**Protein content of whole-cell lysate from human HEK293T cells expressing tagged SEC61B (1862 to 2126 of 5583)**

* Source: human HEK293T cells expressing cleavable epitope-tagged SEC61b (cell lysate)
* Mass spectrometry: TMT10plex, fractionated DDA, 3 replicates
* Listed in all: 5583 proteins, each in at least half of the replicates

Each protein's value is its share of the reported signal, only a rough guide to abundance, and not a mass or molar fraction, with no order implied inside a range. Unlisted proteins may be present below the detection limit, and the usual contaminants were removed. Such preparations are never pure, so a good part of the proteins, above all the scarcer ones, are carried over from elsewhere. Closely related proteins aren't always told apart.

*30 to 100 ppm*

* ABCB10
* ACAA2
* ACP1
* ADH5
* ADNP
* AK4
* ALCAM
* ALDH6A1
* AMOTL1
* ANK3
* ANXA7
* APC
* ARFGEF2
* ASCC3
* ATF6
* ATL3
* ATP2C1
* ATP6AP1
* BAG2
* BAX
* BICD1
* BLMH
* BNIP1
* BRAT1
* BRD2
* BTBD1
* BTF3
* C8orf33
* CCDC138
* CCDC22
* CCDC59
* CCDC93
* CD2AP
* CDC27
* CDC40
* CDC42BPB
* CDK11A
* CDK11B
* CEP131
* CERS6
* CERT1
* CHD6
* CHD7
* CLASP2
* CLPP
* CLTB
* COPS6
* COX6C
* CPSF3
* CPSF6
* CRK
* CTR9
* CYCS
* DBNL
* DCAF13
* DDX31
* DHCR24
* DHCR7
* DHX57
* DIAPH3
* DLG5
* DNM1
* DNMT3A
* DSTN
* DYNC2H1
* EFHD2
* ELAVL2
* EMC2
* EMC8
* ESYT2
* EXOC6
* FANCI
* FAU
* FBXO9
* FDPS
* FOCAD
* FYCO1
* GALNT1
* GATAD2A
* GGCX
* GIGYF2
* GLOD4
* GNA11
* GNL3L
* GOLM1
* GORASP2
* GRB2
* GRWD1
* GSTO1
* GTF2F1
* GTF3C5
* GTPBP6
* GUK1
* HDHD5
* HLTF
* HMGCL
* IDH3A
* ILVBL
* IMP3
* INTS5
* IQSEC1
* ISOC1
* KCTD12
* KIDINS220
* KIF15
* KIF1B
* KIF21A
* KLC4
* KMT2B
* KPNA5
* LRRFIP2
* LSS
* MAGT1
* MAP2K1
* MCM8
* MED12
* MED23
* MESD
* MIEF1
* MOGS
* MPP2
* MPZL1
* MRE11
* MRPL11
* MRPL19
* MRPL37
* MRPS28
* MTCL2
* NAA16
* NAA50
* NACC1
* NAE1
* NAMPT
* NBAS
* NDC1
* NDC80
* NDUFAF2
* NDUFS7
* NDUFV1
* NEPRO
* NFXL1
* NOP16
* NUFIP2
* OBI1
* OCIAD1
* ODR4
* OFD1
* PABPC4L
* PAK1IP1
* PCID2
* PDAP1
* PDCL3
* PDHX
* PDPR
* PFDN2
* PHC2
* PIBF1
* PIK3C2A
* PIK3R1
* PIN1
* PIP4K2A
* PIP4K2B
* PITPNA
* PLXNA1
* PNPLA6
* POLR1F
* PPAT
* PPFIA1
* PPP6R3
* PPT1
* PQBP1
* PRDX5
* PRKAG1
* PRKRA
* PRORP
* PRR14L
* PRRC1
* PRRC2A
* PSMD4
* PTGES2
* PTPN23
* RAB30
* RAB3A
* RAB3C
* RAB6D
* RABGGTB
* RABL3
* RAP1GDS1
* RECQL
* RIOX2
* RLF
* RNASEH2B
* ROBO1
* RPS12
* RRP15
* RTF1
* RTF2
* RTN1
* RUSF1
* S100A13
* SC5D
* SEC11A
* SEC16A
* SEL1L
* SFSWAP
* SIX5
* SLC27A4
* SLC7A5
* SLIRP
* SMAD5
* SMARCE1
* SMG5
* SNAP23
* SNU13
* SNX7
* SSR4
* STX12
* SUB1
* SUMO3
* SURF4
* SUSD5
* TAOK1
* TAOK2
* TBCD
* TBL2
* TECR
* TFCP2
* THOC5
* TIPRL
* TLK2
* TMED2
* TMEM205
* TMEM87A
* TOMM22
* TOMM5
* TP53
* TP53BP2
* TPX2
* TRIM33
* TRMT13
* TRMT6
* TSC22D4
* TSN
* TUBGCP2
* TWF1
* TXNDC9
* UBA2
* UBE4A
* UQCRB
* URB2
* USP25
* USP39
* VCPIP1
* VMA12
* WDR1
* WDR33
* WDR6
* XPOT
* XRN1
* YIPF6
* YTHDC1
* ZBTB11
* ZNF207
* ZNF280C
* ZNF512